## Proteins in the culture supernatant of a granular Ca. Accumulibacter enrichment (1 to 203 of 812)

This enrichment culture is grown from wastewater sludge in a sequencing batch reactor that alternates anaerobic acetate feeding with aerobic growth. Under these cycles, polyphosphate-accumulating Candidatus Accumulibacter becomes dominant and the biomass forms dense granules. The liquid around the settled granules was collected at the end of the anaerobic and aerobic phases to capture proteins released into the extracellular space. Proteins were identified against a database built from the community's own metagenome, so names are automatic annotations and come from several community members, not only Accumulibacter.

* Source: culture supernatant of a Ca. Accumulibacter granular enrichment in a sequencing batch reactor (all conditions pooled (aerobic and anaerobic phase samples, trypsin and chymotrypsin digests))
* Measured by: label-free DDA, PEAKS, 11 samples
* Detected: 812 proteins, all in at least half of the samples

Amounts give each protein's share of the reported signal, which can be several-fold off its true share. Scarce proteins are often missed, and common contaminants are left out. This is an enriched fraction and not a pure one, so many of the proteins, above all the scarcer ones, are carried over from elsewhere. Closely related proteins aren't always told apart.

* BvO1_Prokka_109179, Outer membrane porin protein 32: 22%
* BvO1_Prokka_11823, Putative prophage major tail sheath protein: 8.8%
* BvO1_Prokka_23681, hypothetical protein: 5.1%
* BvO1_Prokka_45370, hypothetical protein: 4.2%
* BvO1_Prokka_112392, hypothetical protein: 2.7%
* BvO1_Prokka_36272, Major capsid protein: 2.6%
* BvO1_Prokka_25056, hypothetical protein: 2.6%
* BvO1_Prokka_109178, Outer membrane porin protein 32: 2.3%
* BvO4_Prokka_09571, hypothetical protein: 1.9%
* BvO1_Prokka_35371, hypothetical protein: 1.8%
* BvO1_Prokka_36028, Type IV pilus biogenesis factor PilY1: 1.5%
* BvO4_Prokka_127780, Outer membrane protein A: 1.3%
* BvO1_Prokka_12163, Long-chain fatty acid transport protein: 1.1%
* BvO1_Prokka_39834, hypothetical protein: 1%
* BvO1_Prokka_60952, Vitamin B12 transporter BtuB: 0.96%
* BvO1_Prokka_106691, Outer membrane porin protein 32: 0.94%
* BvO1_Prokka_46393, hypothetical protein: 0.87%
* BvO1_Prokka_113967, Putative outer membrane protein y4fJ: 0.78%
* BvO1_Prokka_73736, Fimbrial protein P9-2: 0.73%
* BvO1_Prokka_127636, Fimbrial protein: 0.71%
* BvO1_Prokka_11381, Vitamin B12 transporter BtuB: 0.58%
* BvO1_Prokka_11822, hypothetical protein: 0.58%
* BvO1_Prokka_45371, Fimbrial protein: 0.56%, detected in 10 of 11
* BvO1_Prokka_11232, Porin: 0.56%
* BvO1_Prokka_74291, hypothetical protein: 0.51%
* BvO2_Prokka_63432, hypothetical protein: 0.5%
* BvO1_Prokka_06628, Extracellular protease: 0.47%
* BvO1_Prokka_63646, Outer membrane porin protein 32: 0.45%
* BvO1_Prokka_46386, Leu/Ile/Val-binding protein: 0.44%
* BvO1_Prokka_05901, ~~~hcf136~~~Ycf48-like protein: 0.42%
* BvO1_Prokka_04120, hypothetical protein: 0.42%
* BvO1_Prokka_89618, Outer membrane porin protein: 0.4%
* BvO1_Prokka_54325, Outer membrane porin F: 0.38%
* BvO1_Prokka_46340, hypothetical protein: 0.34%
* BvO1_Prokka_03404, Malate dehydrogenase: 0.34%
* BvO1_Prokka_82355, Fimbrial protein: 0.34%
* BvO2_Prokka_27129, hypothetical protein: 0.34%
* BvO1_Prokka_04126, hypothetical protein: 0.33%
* BvO1_Prokka_46387, Cytochrome c-552: 0.33%
* BvO1_Prokka_04119, hypothetical protein: 0.33%
* BvO1_Prokka_19839, hypothetical protein: 0.32%
* BvO1_Prokka_19828, Major capsid protein: 0.31%
* BvO4_Prokka_94921, Iron-regulated protein FrpA: 0.31%
* BvO1_Prokka_94683, hypothetical protein: 0.3%
* BvO1_Prokka_03931, TonB-dependent receptor SusC: 0.29%
* BvO1_Prokka_77476, hypothetical protein: 0.29%
* BvO1_Prokka_29337, Outer membrane porin F: 0.28%
* BvO1_Prokka_80577, Beta-ketothiolase BktB: 0.28%
* BvO4_Prokka_82633, hypothetical protein: 0.28%
* BvO2_Prokka_30741, 60 kDa chaperonin 1: 0.28%
* BvO1_Prokka_80630, C4-dicarboxylate-binding periplasmic protein DctP: 0.28%
* BvO1_Prokka_11811, hypothetical protein: 0.27%
* BvO1_Prokka_126709, Putative sulfatase AslA: 0.26%
* BvO1_Prokka_11980, Acetyl-CoA acetyltransferase: 0.26%
* BvO4_Prokka_141038, Outer membrane porin F: 0.26%
* BvO3_Prokka_48859, hypothetical protein: 0.26%
* BvO2_Prokka_02009, hypothetical protein: 0.25%
* BvO1_Prokka_04329, hypothetical protein: 0.25%
* BvO1_Prokka_11977, Poly(3-hydroxyalkanoate) polymerase subunit PhaE: 0.25%
* BvO2_Prokka_64922, hypothetical protein: 0.25%
* BvO2_Prokka_82583, Surface-layer 125 kDa protein: 0.23%
* BvO1_Prokka_36062, Pyruvate phosphate dikinase: 0.23%
* BvO1_Prokka_105113, hypothetical protein: 0.23%
* BvO1_Prokka_127748, Fimbrial assembly protein PilQ: 0.23%
* BvO1_Prokka_90329, hypothetical protein: 0.23%
* BvO1_Prokka_11976, Poly(3-hydroxyalkanoate) polymerase subunit PhaC: 0.21%
* BvO1_Prokka_22375, Outer membrane porin F: 0.21%
* BvO1_Prokka_86272, Propionate--CoA ligase: 0.21%
* BvO1_Prokka_15561, Cytochrome c oxidase subunit 2: 0.2%
* BvO1_Prokka_19830, hypothetical protein: 0.2%
* BvO1_Prokka_47566, hypothetical protein: 0.2%
* BvO1_Prokka_35337, Fructose-bisphosphate aldolase: 0.2%
* BvO1_Prokka_11981, 3-hydroxyacyl-CoA dehydrogenase type-2: 0.2%
* BvO1_Prokka_71822, ATP synthase subunit alpha: 0.19%
* BvO1_Prokka_12023, Nodulation protein G: 0.18%
* BvO1_Prokka_78238, Fimbrial protein: 0.18%
* BvO1_Prokka_66254, Protein oar: 0.18%
* BvO1_Prokka_47239, K(+)-insensitive pyrophosphate-energized proton pump: 0.17%
* BvO1_Prokka_38367, Extracellular protease: 0.17%
* BvO1_Prokka_67161, hypothetical protein: 0.17%
* BvO1_Prokka_17662, 10 kDa chaperonin: 0.17%
* BvO1_Prokka_81866, hypothetical protein: 0.17%
* BvO1_Prokka_07032, hypothetical protein: 0.16%
* BvO1_Prokka_91454, Outer membrane porin protein 32: 0.16%
* BvO1_Prokka_47271, Peptidoglycan-associated lipoprotein: 0.15%, detected in 10 of 11
* BvO1_Prokka_01461, Type IV pilus biogenesis factor PilY1: 0.15%
* BvO1_Prokka_18306, hypothetical protein: 0.15%
* BvO1_Prokka_39539, A-type flagellin: 0.15%
* BvO4_Prokka_159108, Succinate--CoA ligase: 0.14%
* BvO2_Prokka_57400, Outer membrane porin protein 32: 0.14%
* BvO1_Prokka_52528, hypothetical protein: 0.14%
* BvO1_Prokka_05378, Cold shock-like protein CspA: 0.14%
* BvO2_Prokka_71981, Hemolysin plasmid: 0.14%
* BvO1_Prokka_11990, hypothetical protein: 0.14%
* BvO1_Prokka_21851, Peroxiredoxin: 0.14%
* BvO1_Prokka_126899, putative monoacyl phosphatidylinositol tetramannoside-binding protein LpqW: 0.14%
* BvO1_Prokka_64121, hypothetical protein: 0.13%
* BvO1_Prokka_03930, hypothetical protein: 0.13%
* BvO1_Prokka_14277, hypothetical protein: 0.13%
* BvO2_Prokka_110340, Porin Omp2b: 0.13%
* BvO1_Prokka_11965, Phosphoglycerate kinase: 0.13%
* BvO1_Prokka_67199, Isocitrate lyase: 0.13%
* BvO1_Prokka_29398, hypothetical protein: 0.12%
* BvO1_Prokka_16329, Phosphoenolpyruvate carboxykinase: 0.12%
* BvO1_Prokka_04849, Phosphoenolpyruvate carboxykinase: 0.12%
* BvO1_Prokka_69751, Acetoacetyl-CoA reductase: 0.12%
* BvO2_Prokka_02661, Acetyl-coenzyme A synthetase: 0.11%
* BvO1_Prokka_77481, hypothetical protein: 0.11%
* BvO1_Prokka_30782, hypothetical protein: 0.11%
* BvO1_Prokka_107156, TonB-dependent receptor SusC: 0.11%, detected in 10 of 11
* BvO1_Prokka_28113, Extracellular metalloprotease: 0.11%
* BvO2_Prokka_18578, Phage-like element PBSX protein XkdG: 0.1%, detected in 10 of 11
* BvO1_Prokka_11809, hypothetical protein: 0.1%
* BvO1_Prokka_127725, Outer membrane protein W: 0.1%
* BvO1_Prokka_68925, hypothetical protein: 0.1%, detected in 10 of 11
* BvO1_Prokka_54267, Putative biopolymer transport protein ExbB: 0.099%
* BvO1_Prokka_40450, Aconitate hydratase B: 0.099%, detected in 10 of 11
* BvO1_Prokka_48010, hypothetical protein: 0.097%, detected in 10 of 11
* BvO1_Prokka_109320, Elongation factor Tu: 0.092%, detected in 9 of 11
* BvO1_Prokka_129717, hypothetical protein: 0.087%
* BvO1_Prokka_117261, hypothetical protein: 0.087%
* BvO1_Prokka_129969, hypothetical protein: 0.087%
* BvO1_Prokka_64188, 3-hydroxylaminophenol mutase: 0.086%
* BvO1_Prokka_98235, hypothetical protein: 0.086%, detected in 9 of 11
* BvO1_Prokka_71820, ATP synthase subunit beta: 0.086%
* BvO1_Prokka_107070, hypothetical protein: 0.085%, detected in 10 of 11
* BvO1_Prokka_30776, Extracellular metalloproteinase mep: 0.083%
* BvO1_Prokka_44024, Fimbrial protein: 0.082%
* BvO1_Prokka_11859, Putative polysaccharide export protein wza: 0.082%, detected in 10 of 11
* BvO1_Prokka_11808, hypothetical protein: 0.081%
* BvO2_Prokka_58972, hypothetical protein: 0.08%
* BvO1_Prokka_58327, Extracellular protease: 0.079%
* BvO1_Prokka_12042, hypothetical protein: 0.077%
* BvO1_Prokka_77498, Intermembrane phospholipid transport system lipoprotein MlaA: 0.075%
* BvO4_Prokka_133156, Citrate synthase: 0.074%
* BvO1_Prokka_19834, hypothetical protein: 0.071%, detected in 10 of 11
* BvO1_Prokka_46437, UDP-N-acetylglucosamine--peptide N-acetylglucosaminyltransferase 110 kDa subunit: 0.069%
* BvO1_Prokka_46392, Polyphosphate:ADP phosphotransferase: 0.067%, detected in 10 of 11
* BvO1_Prokka_126895, Putative monooxygenase YxeK: 0.067%
* BvO1_Prokka_109165, Methylmalonyl-CoA mutase: 0.066%
* BvO1_Prokka_11964, Triosephosphate isomerase: 0.066%, detected in 10 of 11
* BvO1_Prokka_46781, Prepilin peptidase-dependent protein D: 0.065%
* BvO1_Prokka_03400, Succinate dehydrogenase flavoprotein subunit: 0.065%
* BvO1_Prokka_54503, Isocitrate dehydrogenase: 0.065%
* BvO1_Prokka_100022, hypothetical protein: 0.064%
* BvO1_Prokka_68595, hypothetical protein: 0.063%
* BvO4_Prokka_128177, hypothetical protein: 0.062%
* BvO1_Prokka_56577, Outer membrane protein A: 0.062%
* BvO1_Prokka_60197, Outer membrane protein A: 0.061%
* BvO1_Prokka_17143, Colicin I receptor: 0.06%
* BvO1_Prokka_19148, hypothetical protein: 0.059%
* BvO1_Prokka_35342, Enolase: 0.059%
* BvO1_Prokka_47592, Fimbrial protein: 0.059%, detected in 10 of 11
* BvO1_Prokka_94676, Fimbrial protein P9-2: 0.059%
* BvO1_Prokka_39408, Major outer membrane protein P.IA: 0.059%
* BvO1_Prokka_86292, Outer membrane protein P1: 0.058%
* BvO1_Prokka_11813, hypothetical protein: 0.057%
* BvO1_Prokka_41941, hypothetical protein: 0.057%, detected in 7 of 11
* BvO1_Prokka_71832, Alkyl hydroperoxide reductase C: 0.056%
* BvO1_Prokka_80479, hypothetical protein: 0.056%
* BvO2_Prokka_27362, TonB-dependent receptor SusC: 0.056%, detected in 10 of 11
* BvO1_Prokka_130851, hypothetical protein: 0.054%
* BvO1_Prokka_30258, hypothetical protein: 0.054%, detected in 6 of 11
* BvO1_Prokka_23829, hypothetical protein: 0.054%, detected in 10 of 11
* BvO1_Prokka_66255, hypothetical protein: 0.053%
* BvO1_Prokka_58306, Pesticin receptor: 0.053%
* BvO1_Prokka_98507, hypothetical protein: 0.053%
* BvO1_Prokka_71842, hypothetical protein: 0.053%
* BvO1_Prokka_107154, hypothetical protein: 0.052%, detected in 9 of 11
* BvO3_Prokka_97118, Outer membrane porin F: 0.052%
* BvO1_Prokka_83632, hypothetical protein: 0.051%, detected in 7 of 11
* BvO1_Prokka_36066, Pyruvate synthase subunit PorC: 0.05%, detected in 10 of 11
* BvO1_Prokka_63968, Acetyl-CoA acetyltransferase: 0.05%
* BvO3_Prokka_18571, DNA-binding protein HU-beta: 0.05%, detected in 7 of 11
* BvO1_Prokka_126894, FMN reductase (NADPH): 0.05%, detected in 10 of 11
* BvO1_Prokka_72072, Flagellin: 0.05%, detected in 7 of 11
* BvO1_Prokka_96397, Putative flagellin YvzB: 0.05%, detected in 6 of 11
* BvO1_Prokka_105110, Long-chain fatty acid transport protein: 0.049%
* BvO1_Prokka_20633, 50S ribosomal protein L16: 0.049%
* BvO1_Prokka_33081, Pyruvate phosphate dikinase: 0.049%
* BvO1_Prokka_52058, Colicin I receptor: 0.049%
* BvO1_Prokka_21996, TonB-dependent receptor SusC: 0.048%
* BvO1_Prokka_76924, Putative Gly-rich membrane protein: 0.048%
* BvO1_Prokka_36063, Sulfide dehydrogenase subunit alpha: 0.048%, detected in 7 of 11
* BvO1_Prokka_112336, Fructose-bisphosphate aldolase: 0.046%, detected in 10 of 11
* BvO1_Prokka_103766, Outer membrane porin protein 32: 0.046%
* BvO1_Prokka_76362, Major outer membrane protein P.IA: 0.046%
* BvO1_Prokka_07775, DNA-binding protein HU: 0.045%
* BvO1_Prokka_28584, hypothetical protein: 0.045%
* BvO1_Prokka_43948, Vitamin B12 transporter BtuB: 0.045%
* BvO1_Prokka_27715, Hemagglutinin/proteinase: 0.044%
* BvO1_Prokka_23033, putative parvulin-type peptidyl-prolyl cis-trans isomerase: 0.044%, detected in 10 of 11
* BvO1_Prokka_77475, hypothetical protein: 0.044%, detected in 10 of 11
* BvO1_Prokka_125553, hypothetical protein: 0.043%, detected in 8 of 11
* BvO1_Prokka_64214, NAD(P) transhydrogenase subunit alpha: 0.042%, detected in 10 of 11
* BvO1_Prokka_42797, Cation/acetate symporter ActP: 0.042%
* BvO1_Prokka_78380, Chaperone protein DnaK: 0.042%, detected in 9 of 11
* BvO2_Prokka_05687, Fimbrial protein: 0.042%, detected in 10 of 11
* BvO3_Prokka_04458, Fimbrial protein: 0.042%
* BvO1_Prokka_75861, Cold shock protein 2: 0.041%
* BvO3_Prokka_141025, Glutamate/glutamine/aspartate/asparagine-binding protein BztA: 0.041%, detected in 8 of 11
* BvO4_Prokka_94192, hypothetical protein: 0.04%, detected in 10 of 11
* BvO1_Prokka_22374, Outer membrane porin F: 0.04%

An outer membrane porin dominates the list. Other abundant entries include a phage tail sheath protein, major capsid proteins, fimbrial proteins, the pilus biogenesis factor PilY1 and TonB-dependent receptors such as BtuB, which points to shed outer membrane material, phage particles and cell appendages in the liquid. Many abundant entries are hypothetical proteins with no assigned function. All samples come from a single reactor sampled within one cycle, so the replicates are repeat preparations, not independent cultures.